Danio rerio mcm4 (DNA replication licensing factor MCM4)

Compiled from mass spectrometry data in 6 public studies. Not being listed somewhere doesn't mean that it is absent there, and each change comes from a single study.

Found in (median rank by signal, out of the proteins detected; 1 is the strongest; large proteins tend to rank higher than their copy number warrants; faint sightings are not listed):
  embryo — rank 350 of 2700 (2 studies, 130 to 560)
  testis — rank 270 of 1100 (1 study)
  larval trunk — rank 620 of 5700 (1 study)
  PAC2 cells — rank 1100 of 6400 (1 study)
  endothelial cells — rank 850 of 2000 (1 study)

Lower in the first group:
  day 14 (stationary phase) vs day 8 (exponential phase) [zebrafish PAC2 embryonic cell line cultured cells]: 1.7-fold (n=4)
  day 28 (late stationary phase) vs day 4 (early exponential phase) [zebrafish PAC2 embryonic cell line cultured cells]: 4.4-fold (n=3)
  day 18 (early stationary phase) vs day 7 (mid-exponential phase) [zebrafish PAC2 embryonic cell line cultured cells]: 3.5-fold (n=3)